## BT_2119, Transmembrane protein, possibly involved in transport, Bacteroides thetaiotaomicron [Q8A5W7]

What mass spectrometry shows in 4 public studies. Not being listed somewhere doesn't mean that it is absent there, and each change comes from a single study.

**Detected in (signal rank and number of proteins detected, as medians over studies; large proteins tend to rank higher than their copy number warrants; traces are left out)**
* cultured cells (Bacteroides thetaiotaomicron with Agathobacter rectalis)  rank 1200 of 2000 (1 study)
* cultured cells  rank 1300 of 2100 (2 studies, 1200 to 1500)

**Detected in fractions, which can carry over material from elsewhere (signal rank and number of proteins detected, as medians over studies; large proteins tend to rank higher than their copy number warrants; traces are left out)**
* cultured cells, membranes  rank 870 of 3200 (1 study)

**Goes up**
* Bacteroides thetaiotaomicron VPI-5482 cultures in minimal medium | mucin vs glucose as sole carbon source | quantified only in Mucin (n=3)
* Bacteroides thetaiotaomicron VPI-5482 cultures in minimal medium | soy protein vs glucose as sole carbon source | quantified only in Soy protein (n=3)
* Bacteroides thetaiotaomicron VPI-5482 cultures in minimal medium | yeast protein vs glucose as sole carbon source | quantified only in Yeast protein (n=3)

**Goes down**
* Bacteroides thetaiotaomicron VPI-5482 cultures in minimal medium | egg-white protein vs yeast protein as sole carbon source | 4.7× (n=4)